## Putative mitochondrial oligo U binding protein TBRGG1 (C4B63_42g51) in Trypanosoma cruzi [A0A2V2V806]

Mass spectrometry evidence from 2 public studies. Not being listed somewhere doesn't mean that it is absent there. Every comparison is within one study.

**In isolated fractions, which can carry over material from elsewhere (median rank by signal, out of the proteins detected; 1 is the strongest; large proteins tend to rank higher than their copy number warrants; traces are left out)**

cultured cells, soluble fraction	#420 of 2000 (1 study)

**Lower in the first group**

amastigotes vs epimastigotes, in Trypanosoma cruzi Sylvio X10 amastigotes purified from infected H9-C2 cardiomyocyte cultures vs Trypanosoma cruzi Sylvio X10 epimastigotes from axenic culture: 1.6× (n=4)
cell-derived trypomastigotes vs epimastigotes, in Trypanosoma cruzi Sylvio X10 cell culture-derived trypomastigotes from infected H9-C2 cardiomyocyte cultures vs Trypanosoma cruzi Sylvio X10 epimastigotes from axenic culture: 1.6× (n=4)